Title: Synaptotagmin binding cytoplasmic RNA interacting protein (SYNCRIP), Felis catus

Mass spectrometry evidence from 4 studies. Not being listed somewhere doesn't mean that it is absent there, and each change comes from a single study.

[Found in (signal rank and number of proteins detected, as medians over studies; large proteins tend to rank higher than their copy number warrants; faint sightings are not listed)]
- blood serum	rank 220 of 1600 (1 study)
- renal cortex	rank 460 of 2600 (1 study)
- renal medulla	rank 630 of 2400 (1 study)
- brain	rank 600 of 1300 (1 study)
- oocytes	rank 1000 of 3200 (1 study)